Caenorhabditis elegans CELE_F09C3.2 (Phosphoglycolate phosphatase) [O17773]

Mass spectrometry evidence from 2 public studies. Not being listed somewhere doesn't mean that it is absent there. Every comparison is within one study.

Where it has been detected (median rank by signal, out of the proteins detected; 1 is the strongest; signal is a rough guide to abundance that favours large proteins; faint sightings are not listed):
• young adult — rank 3100 of 4900 (1 study)

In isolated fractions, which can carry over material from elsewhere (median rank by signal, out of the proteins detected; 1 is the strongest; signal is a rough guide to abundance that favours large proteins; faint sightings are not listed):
• whole-animal lysate, soluble fraction — rank 1200 of 4000 (1 study)

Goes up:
• added Sip1 vs no added chaperone — insoluble fraction of lysate from non-synchronized hsp-17 deletion Caenorhabditis elegans heated at 37 °C — 11x (n=4)

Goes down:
• added Sip1 vs no added chaperone — soluble fraction of lysate from non-synchronized hsp-17 deletion Caenorhabditis elegans heated at 37 °C — 1.7x (n=4)